## PF3D7_0815800, Vacuolar protein sorting-associated protein 9, putative, Plasmodium falciparum

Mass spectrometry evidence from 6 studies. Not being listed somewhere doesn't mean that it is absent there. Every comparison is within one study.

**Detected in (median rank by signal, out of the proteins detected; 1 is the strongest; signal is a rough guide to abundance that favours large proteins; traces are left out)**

- gametocytes — #1200 of 4300 (1 study)
- cultured cells (Plasmodium falciparum with Homo sapiens) — #960 of 2500 (1 study)
- asexual blood stage (Plasmodium falciparum with Homo sapiens) — #1700 of 5900 (1 study)
- cultured cells — #1400 of 3800 (2 studies, 1200 to 1700)

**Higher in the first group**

- Plasmodium falciparum parasites in cultured human red blood cells, whole cell lysate | GID2 knockout vs wild type | 1.6x (n=5)

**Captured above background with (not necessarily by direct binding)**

- streptavidin pull-downs from asynchronous blood-stage Plasmodium falciparum parasites with endogenously tagged AP1 mu subunit and C-terminally fused miniTurbo | rapalog vs no rapalog (C-terminal miniTurbo) | 2.7x (n=2)
- streptavidin pull-downs from asynchronous blood-stage Plasmodium falciparum parasites with endogenously tagged AP1 mu subunit and N-terminally fused miniTurbo | rapalog vs no rapalog (N-terminal miniTurbo) | 3.6x (n=2)
- streptavidin pull-downs from Plasmodium falciparum PfPhIL1-BirA-GFP blood-stage parasites vs streptavidin pull-downs from Plasmodium falciparum 3D7 blood-stage parasites | PhIL1-BirA-GFP with biotin vs wild-type 3D7 with biotin | 2.2x (n=2)